Plasmodium falciparum PF3D7_0502400 (Merozoite surface protein 8)

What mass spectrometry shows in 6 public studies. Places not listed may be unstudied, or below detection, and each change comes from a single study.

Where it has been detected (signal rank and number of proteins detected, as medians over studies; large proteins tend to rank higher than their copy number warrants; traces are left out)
- gametocytes  rank 300 of 4300 (1 study)
- cultured cells  rank 980 of 3800 (2 studies, 970 to 990)
- asexual blood stage (Plasmodium falciparum with Homo sapiens)  rank 1200 of 5900 (1 study)
- cultured cells (Plasmodium falciparum with Homo sapiens)  rank 1200 of 2500 (1 study)

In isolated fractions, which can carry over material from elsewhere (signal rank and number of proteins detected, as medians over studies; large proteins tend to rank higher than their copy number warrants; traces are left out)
- gametocytes, 45-60% sucrose fraction  rank 300 of 1700 (1 study)
- gametocytes, 35-45% sucrose fraction  rank 340 of 1700 (1 study)
- gametocytes, 25-35% sucrose fraction  rank 400 of 1600 (1 study)

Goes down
- Plasmodium falciparum gametocytes in cultured human red blood cells | GD1 knockout vs wild type, day 3 | 1.8× (n=5)
- Plasmodium falciparum gametocytes in cultured human red blood cells | GD1 knockout vs wild type, day 5 | 2.2× (n=5)

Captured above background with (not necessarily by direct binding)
- anti-FLAG pull-downs from stage V gametocytes of Plasmodium falciparum NF54/iGP2 | Pfs230-FLAG pull-down vs wild-type (untagged) pull-down | 9.7× (n=3)